## Proteins near endogenous DAF-16/FOXO in daf-2(e1370) C. elegans: TurboID streptavidin pull-down versus untagged control (1 to 208 of 835)

The daf-2 gene encodes the C. elegans insulin/IGF-1 receptor, and the e1370 allele reduces its signalling, which lets the FOXO transcription factor DAF-16 enter the nucleus and switch on longevity and stress-resistance genes. Endogenous DAF-16 carrying a C-terminal TurboID biotin ligase was studied in the daf-2(e1370) background, with animals grown well fed at room temperature. Biotinylated proteins from whole worms were captured on streptavidin and compared with pull-downs from control worms lacking the DAF-16 fusion.

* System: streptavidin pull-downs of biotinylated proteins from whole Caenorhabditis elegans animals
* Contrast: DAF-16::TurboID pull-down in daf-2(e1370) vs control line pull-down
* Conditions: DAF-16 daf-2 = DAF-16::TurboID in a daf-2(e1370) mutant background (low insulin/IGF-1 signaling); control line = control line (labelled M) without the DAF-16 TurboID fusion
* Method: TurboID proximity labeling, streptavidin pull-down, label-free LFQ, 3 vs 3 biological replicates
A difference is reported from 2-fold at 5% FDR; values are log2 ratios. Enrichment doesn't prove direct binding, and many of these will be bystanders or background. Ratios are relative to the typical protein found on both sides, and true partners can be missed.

Of 2987 proteins compared, 835 were enriched.

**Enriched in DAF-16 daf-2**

| gene name | protein name | log2 fold change | same direction in | q |
| --- | --- | --- | --- | --- |
| CELE_Y55F3BR.6 | SHSP domain-containing protein | +10.7 | 3/3 | 0.0005 |
| CELE_Y75B8A.25 | RanBD1 domain-containing protein | +10.3 | 3/3 | 0.0009 |
| ptrn-1 | Patronin (microtubule-binding protein) homolog | +10.2 | 3/3 | 0.0006 |
| hsr-9 | Protein hsr-9 | +10.2 | 3/3 | 0.0009 |
| hcp-1 | HoloCentric chromosome binding Protein | +10.0 | 3/3 | 0.001 |
| CELE_Y53G8AR.6 | SAP domain-containing protein | +10.0 | 3/3 | 0.009 |
| daf-16 | Forkhead box protein O | +9.9 | 2/2 | 0.006 |
| prp-18 | Pre-mRNA-splicing factor 18 | +9.9 | 3/3 | 0.003 |
| aatf-1 | AATF homolog | +9.8 | 2/2 | 0.01 |
| dcp-66 | Transcription factor dcp-66 | +9.6 | 2/2 | 0.002 |
| CELE_F40A3.6 | Uncharacterized protein | +9.2 | 3/3 | 0.0005 |
| mog-3 | Masculinisation Of Germline | +9.2 | 2/2 | 0.007 |
| sta-1 | Signal transducer and activator of transcription 1 | +9.2 | 2/2 | 0.002 |
| swsn-4 | SWI/SNF chromatin remodeling complex core catalytic subunit swsn-4 | +9.1 | 3/3 | 0.001 |
| npp-4 | Nuclear Pore complex Protein | +8.9 | 2/2 | 0.001 |
| alfa-1 | ALS/FTD Associated gene homolog | +8.9 | 2/2 | 0.005 |
| cogc-8 | Conserved oligomeric Golgi complex subunit 8 | +8.6 | 3/3 | 0.0006 |
| rtfo-1 | RNA polymerase-associated protein RTF1 homolog | +8.5 | 2/2 | 0.003 |
| patr-1 | Protein PAT1 homolog 1 | +8.2 | 3/3 | 0.001 |
| sumv-1 | Protein sumv-1 | +8.2 | 2/2 | 0.01 |
| rde-4 | RNA interference promoting factor | +8.1 | 3/3 | 0.001 |
| tbc-2 | TBC (Tre-2/Bub2/Cdc16) domain family | +8.1 | 3/3 | 0.001 |
| xrn-1 | 5-3 exoribonuclease 1 | +8.1 | 3/3 | 0.001 |
| CELE_F55A12.5 | Telomere_reg-2 domain-containing protein | +8.0 | 3/3 | 0.0006 |
| C18C4.7 | Golgin-84 | +8.0 | 3/3 | 0.003 |
| bud-13 | BUD13 homolog | +7.9 | 3/3 | 0.001 |
| attf-2 | AT hook Transcription Factor family | +7.9 | 3/3 | 0.006 |
| gei-4 | GEX Interacting protein | +7.9 | 2/2 | 0.009 |
| pbrm-1 | HMG box domain-containing protein | +7.7 | 3/3 | 0.003 |
| npp-14 | Nuclear pore complex protein 14 | +7.7 | 3/3 | 0.002 |
| CELE_ZK973.1 | S1 motif domain-containing protein | +7.6 | 2/2 | 0.002 |
| lea-1 | Plant Late Embryo Abundant (LEA) related | +7.5 | 3/3 | 0.0006 |
| mut-14 | MUTator | +7.5 | 2/2 | 0.003 |
| xpg-1 | XPG (Xeroderma Pigmentosum group G) DNA repair gene homolog | +7.5 | 3/3 | 0.001 |
| sipa-1 | Rap-GAP domain-containing protein | +7.4 | 2/2 | 0.002 |
| ced-2 | Cell death abnormality protein 2 | +7.4 | 2/2 | 0.002 |
| itsn-1 | ITSN (Intersectin) family | +7.4 | 2/2 | 0.002 |
| CELE_D2005.4 | TPR_REGION domain-containing protein | +7.4 | 2/2 | 0.002 |
| cdkr-3 | CDK5RAP3 protein homolog | +7.3 | 3/3 | 0.003 |
| mdt-4 | Mediator of RNA polymerase II transcription subunit 4 | +7.3 | 3/3 | 0.0009 |
| ahsa-1 | Aha1_N domain-containing protein | +7.3 | 3/3 | 0.003 |
| spg-20 | Inheritance of peroxisomes protein 1 | +7.2 | 2/2 | 0.02 |
| dcap-1 | mRNA-decapping enzyme 1 | +7.2 | 3/3 | 0.001 |
| ain-1 | ALG-1 INteracting protein | +7.1 | 2/2 | 0.01 |
| usp-48 | Ubiquitin carboxyl-terminal hydrolase usp-48 | +7.1 | 3/3 | 0.002 |
| CELE_W09D10.1 | Arf-GAP domain-containing protein | +7.1 | 3/3 | 0.0006 |
| CELE_Y39A3CL.4 | TLDc domain-containing protein | +7.1 | 3/3 | 0.0009 |
| F46F11.1 | Inositol hexakisphosphate and diphosphoinositol-pentakisphosphate kinase | +7.1 | 3/3 | 0.005 |
| prp-21 | Pre-RNA processing 21 | +7.1 | 3/3 | 0.005 |
| npp-16 | Nuclear pore complex protein npp-16 | +7.1 | 3/3 | 0.007 |
| wbp-4 | U1-type domain-containing protein | +7.0 | 3/3 | 0.001 |
| rpn-11 | 26S proteasome non-ATPase regulatory subunit 14 | +7.0 | 3/3 | 0.0009 |
| ddx-23 | RNA helicase | +7.0 | 3/3 | 0.005 |
| CELE_F35A5.1 | Titin-like | +6.9 | 2/2 | 0.005 |
| gei-13 | Gex-3-interacting protein 13 | +6.9 | 2/2 | 0.02 |
| clik-1 | CaLponIn-liKe proteins | +6.9 | 3/3 | 0.0005 |
| pgl-1 | Guanyl-specific ribonuclease pgl-1 | +6.8 | 3/3 | 0.0006 |
| cbp-1 | Protein cbp-1 | +6.8 | 3/3 | 0.003 |
| R05G6.4 | Nitric oxide synthase-interacting protein homolog | +6.7 | 2/2 | 0.01 |
| frl-1 | FRL (Formin Related gene in Leukocytes) homolog | +6.7 | 2/2 | 0.005 |
| sop-3 | Mediator of RNA polymerase II transcription subunit 1.1 | +6.7 | 2/2 | 0.003 |
| natc-1 | Protein MAK10 homolog | +6.6 | 3/3 | 0.0006 |
| ZC262.2 | Uncharacterized protein ZC262.2 | +6.6 | 2/2 | 0.002 |
| saps-1 | Serine/threonine-protein phosphatase 6 regulatory subunit | +6.5 | 3/3 | 0.003 |
| tps-1 | Alpha,alpha-trehalose-phosphate synthase [UDP-forming] 1 | +6.5 | 2/2 | 0.01 |
| sart-3 | Spliceosome associated factor 3, U4/U6 recycling protein | +6.5 | 3/3 | 0.007 |
| npp-1 | Nup54 domain-containing protein | +6.5 | 2/2 | 0.01 |
| unc-73 | Guanine nucleotide exchange factor UNC-73A | +6.5 | 2/2 | 0.003 |
| acsd-1 | 2-amino-3-carboxymuconate-6-semialdehyde decarboxylase | +6.4 | 2/2 | 0.002 |
| pes-7 | Patterned Expression Site | +6.3 | 2/2 | 0.008 |
| bub-1 | Mitotic checkpoint serine/threonine-protein kinase bub-1 | +6.3 | 3/3 | 0.001 |
| tap-1 | TGF-beta-activated kinase 1 and MAP3K7-binding protein 1 | +6.3 | 2/2 | 0.001 |
| cep-1 | Transcription factor cep-1 | +6.2 | 3/3 | 0.002 |
| tppp-1 | Tubulin polymerization-promoting protein homolog | +6.2 | 2/2 | 0.007 |
| tdo-2 | Tryptophan 2,3-dioxygenase | +6.2 | 3/3 | 0.0009 |
| tcer-1 | WW domain-containing protein | +6.2 | 3/3 | 0.002 |
| madd-3 | Probable dual specificity protein kinase madd-3 | +6.1 | 2/2 | 0.04 |
| CELE_F56B3.4 | RPAP1_N domain-containing protein | +6.1 | 2/2 | 0.02 |
| spat-3 | E3 ubiquitin-protein ligase RING2 homolog spat-3 | +6.1 | 2/2 | 0.01 |
| comt-3 | Catechol-O-MethylTransferase family | +6.1 | 3/3 | 0.0006 |
| hpo-35 | PB1 domain-containing protein | +6.1 | 3/3 | 0.003 |
| cogc-5 | Conserved oligomeric Golgi complex subunit 5 | +6.1 | 2/2 | 0.007 |
| cash-1 | WD_REPEATS_REGION domain-containing protein | +6.1 | 3/3 | 0.002 |
| prp-6 | Pre-mRNA-processing factor 6 | +6.0 | 3/3 | 0.003 |
| CELE_Y37A1B.17 | SH3 domain-containing GRB2-like protein | +6.0 | 3/3 | 0.001 |
| ymel-1 | ATP-dependent zinc metalloprotease YME1 homolog | +6.0 | 3/3 | 0.002 |
| frm-4 | FERM domain-containing protein | +5.9 | 2/2 | 0.01 |
| gsnl-1 | Gelsolin-like protein 1 | +5.9 | 3/3 | 0.001 |
| spd-5 | Spindle-defective protein 5 | +5.8 | 3/3 | 0.01 |
| pat-12 | Protein pat-12 | +5.8 | 2/2 | 0.003 |
| CELE_R102.2 | DUF4440 domain-containing protein | +5.8 | 3/3 | 0.0005 |
| dpy-26 | Condensin complex subunit dpy-26 | +5.8 | 3/3 | 0.002 |
| set-26 | Histone-lysine N-methyltransferase set-26 | +5.8 | 3/3 | 0.0005 |
| sart-1 | SNU (Yeast Small NUclear ribonucleoprotein associated) homolog | +5.8 | 3/3 | 0.004 |
| prp-3 | Yeast PRP (Splicing factor) related | +5.8 | 3/3 | 0.001 |
| spat-2 | Suppressor of PAr-Two defect | +5.8 | 3/3 | 0.005 |
| CELE_T21B10.3 | THO complex subunit 2 | +5.7 | 3/3 | 0.001 |
| dnj-25 | J domain-containing protein | +5.7 | 3/3 | 0.007 |
| dpl-1 | Transcription factor dpl-1 | +5.7 | 3/3 | 0.0009 |
| nucl-1 | Nucleolin homolog 1 | +5.7 | 3/3 | 0.004 |
| gei-15 | GEX Interacting protein | +5.7 | 2/2 | 0.04 |
| glh-4 | ATP-dependent RNA helicase glh-4 | +5.7 | 3/3 | 0.002 |
| exo-1 | Exonuclease 1 | +5.7 | 2/2 | 0.03 |
| cpf-2 | RRM domain-containing protein | +5.7 | 3/3 | 0.009 |

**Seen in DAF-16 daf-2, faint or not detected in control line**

| gene | name | replicates detected |
| --- | --- | --- |
| CELE_Y44A6D.2 | Antitoxin | 3/3 |
| mpz-4 | PDZ domain-containing protein | 3/3 |
| crh-1 | CREB homolog crh-1 | 3/3 |
| sec-6 | Exocyst complex component 3 | 3/3 |
| C39E9.12 | SAP domain-containing protein | 3/3 |
| tth-1 | Thymosin beta | 3/3 |
| CELE_T13H5.6 | Sodium/potassium-transporting ATPase subunit beta-1-interacting protein | 3/3 |
| CELE_Y92H12BM.1 | WW domain-containing protein | 3/3 |
| CELE_F55C10.5 | Protein phosphatase 1 regulatory subunit 14B | 3/3 |
| clic-1 | Clathrin light chain | 3/3 |
| snap-29 | Soluble NSF attachment protein 29 | 3/3 |
| oma-1 | CCCH-type zinc finger protein oma-1 | 3/3 |
| pptr-2 | Serine/threonine protein phosphatase 2A regulatory subunit | 3/3 |
| tag-65 | SR-related CTD associated factor 6 | 3/3 |
| F26A3.7 | Uncharacterized protein F26A3.7 | 3/3 |
| swsn-3 | HMG box domain-containing protein | 3/3 |
| snpc-3.2 | snRNA-activating protein complex subunit 3 | 3/3 |
| mab-10 | NAB transcription cofactor mab-10 | 3/3 |
| efhd-1 | EF HanD calcium binding protein | 3/3 |
| zfh-2 | Zinc Finger and Homeobox | 3/3 |
| sfa-1 | Branchpoint-bridging protein | 3/3 |
| ceh-32 | Homeobox protein ceh-32 | 3/3 |
| mdt-6 | Mediator of RNA polymerase II transcription subunit 6 | 3/3 |
| efl-2 | Transcription factor efl-2 | 3/3 |
| istr-1 | IST1 homolog | 3/3 |
| chd-7 | Chromodomain and Helicase Domain protein | 3/3 |
| CELE_Y77E11A.7 | Dynein heavy chain 1, axonemal | 3/3 |
| CELE_R31.2 | ANK_REP_REGION domain-containing protein | 3/3 |
| unc-25 | Glutamic acid decarboxylase | 3/3 |
| pfd-3 | Probable prefoldin subunit 3 | 3/3 |
| CELE_F58B3.4 | NUC153 domain-containing protein | 3/3 |
| efl-1 | E2F_TDP domain-containing protein | 3/3 |
| cids-2 | CID domain-containing protein | 3/3 |
| erp-1 | BAR domain-containing protein | 3/3 |
| cpb-3 | Cytoplasmic polyadenylation element-binding protein 3 | 3/3 |
| TFIIE-beta | Transcription initiation factor IIE subunit beta | 3/3 |
| egl-44 | Transcription enhancer factor-like protein egl-44 | 3/3 |
| cwf-19L2 | CWF19-like protein 2 homolog | 3/3 |
| CELE_R12C12.5 | Charged multivesicular body protein 4b | 3/3 |
| row-1 | Relative of Woc homolog | 3/3 |
| swsn-7 | SWI/SNF chromatin remodeling complex subunit swsn-7 | 3/3 |
| C18A3.3 | Probable rRNA-processing protein EBP2 homolog | 3/3 |
| syd-9 | Zinc finger protein syd-9 | 3/3 |
| nurf-1 | Nucleosome-remodeling factor subunit NURF301-like | 3/3 |
| mfap-1 | Microfibrillar-associated protein 1 | 3/3 |
| rhi-1 | Probable rho GDP-dissociation inhibitor | 3/3 |
| dnc-3 | DyNactin Complex component | 3/3 |
| snpc-1.1 | SNAPc (Small Nuclear RNA Activating Complex) homolog | 3/3 |
| fust-1 | FUS/TLS RNA binding protein homolog | 3/3 |
| atf-7 | Transcription factor atf-7 | 3/3 |
| mig-38 | Abnormal cell migration protein 38 | 3/3 |
| dpff-1 | Zinc finger protein dpff-1 | 3/3 |
| CELE_R11D1.10 | FYVE-type domain-containing protein | 3/3 |
| saeg-1 | Suppressor of activated egl-4 protein 1 | 3/3 |
| hrpf-1 | HnRNP F homolog | 3/3 |
| taf-3 | PHD-type domain-containing protein | 3/3 |
| mel-46 | ATP-dependent RNA helicase | 3/3 |
| mex-3 | Muscle EXcess | 3/3 |
| comt-4 | Catechol-O-MethylTransferase family | 3/3 |
| C14B1.8 | FGFR1 oncogene partner 2 homolog | 3/3 |
| CELE_T01C3.2 | Transcription and mRNA export factor ENY2 | 3/3 |
| mdt-10 | Mediator of RNA polymerase II transcription subunit 10 | 3/3 |
| picd-1 | Pry-1 Interacting and CABIN1 Domain containing | 3/3 |
| mdt-26 | TFIIS N-terminal domain-containing protein | 3/3 |
| ztf-27 | C2H2-type domain-containing protein | 3/3 |
| ctbp-1 | C-terminal-binding protein 1 | 3/3 |
| CELE_K07F5.14 | NUC153 domain-containing protein | 3/3 |
| ekl-4 | DNA methyltransferase 1-associated protein 1 | 3/3 |
| rsf-1 | Ras association domain-containing protein 1 homolog | 3/3 |
| nhr-49 | Nuclear hormone receptor family member nhr-49 | 3/3 |
| pak-1 | Serine/threonine-protein kinase pak-1 | 3/3 |
| CELE_T28F4.5 | Mammalian cell Death Associated Protein related | 3/3 |
| pfd-1 | Probable prefoldin subunit 1 | 3/3 |
| dpy-21 | Lysine-specific demethylase 9 | 3/3 |
| nfi-1 | Nuclear factor I family protein | 3/3 |
| CELE_T19B4.5 | Uncharacterized protein | 3/3 |
| F44E2.8 | Uncharacterized protein F44E2.8 | 3/3 |
| smcr-8 | Guanine nucleotide exchange protein smcr-8 | 3/3 |
| nhr-47 | Nuclear hormone receptor family member nhr-47 | 3/3 |
| pes-4 | Patterned Expression Site | 3/3 |
| cls-1 | Protein CLASP-1 | 3/3 |
| pud-2.1 | Protein Up-regulated in Daf-2(Gf) | 3/3 |
| nhr-35 | Nuclear hormone receptor family member nhr-35 | 3/3 |
| CELE_F08F8.9 | Uncharacterized protein | 3/3 |
| nbet-1 | BET1 homolog | 3/3 |
| sorb-1 | Sorbin and SH3 domain-containing protein 1 homolog | 3/3 |
| csc-1 | Chromosome segregation and cytokinesis defective protein 1 | 3/3 |
| ceh-92 | C. Elegans Homeobox | 3/3 |
| nhr-45 | Nuclear Hormone Receptor family | 3/3 |
| znf-207 | BED-type domain-containing protein | 3/3 |
| CELE_Y76A2B.5 | Methylmalonic aciduria and homocystinuria type D homolog, mitochondrial | 3/3 |
| osm-10 | Major sperm protein | 3/3 |
| B0303.7 | Uncharacterized protein B0303.7 | 3/3 |
| fipp-1 | Pre-mRNA 3-end-processing factor FIP1 | 3/3 |
| prx-14 | Peroxisomal membrane protein PEX14 | 3/3 |
| nhr-46 | Nuclear Hormone Receptor family | 3/3 |
| C25F6.1 | Condensin-2 complex subunit H2 | 3/3 |
| nhr-14 | Nuclear hormone receptor family member nhr-14 | 3/3 |
| szy-20 | Suppressor of zyg-1 protein 20 | 3/3 |
| C32D5.10 | Uncharacterized RING finger protein C32D5.10 | 3/3 |
| pqn-21 | C2H2-type domain-containing protein | 3/3 |
| him-18 | High Incidence of Males (Increased X chromosome loss) | 3/3 |
| hrpu-1 | B30.2/SPRY domain-containing protein | 3/3 |
| sna-1 | Small Nuclear RNA (snRNA) Associated protein | 3/3 |

Many strongly enriched proteins are nuclear regulators of transcription and chromatin. Examples are the SWI/SNF subunits SWSN-4 and PBRM-1, the NuRD component DCP-66, the histone methyltransferase SET-26, the PAF-complex protein RTFO-1 and the AT-hook factor ATTF-2, consistent with DAF-16 being largely nuclear when insulin signalling is low. Enrichment reflects proximity at any point in the bait's life, not necessarily direct binding.